== Arabidopsis thaliana F18K10.11 protein (F18K10.11) ==

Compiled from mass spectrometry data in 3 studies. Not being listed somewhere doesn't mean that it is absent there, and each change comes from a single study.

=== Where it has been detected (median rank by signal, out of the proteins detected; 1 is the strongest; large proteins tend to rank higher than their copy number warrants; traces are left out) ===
- mature pollen [#2500 of 3700 (1 study)]
- whole plant [#5000 of 10000 (1 study)]

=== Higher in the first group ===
- imbibed (48 h) vs after-ripened seeds, monosomal fraction [seeds of Arabidopsis thaliana accession Col-0]: 3.5-fold (n=3)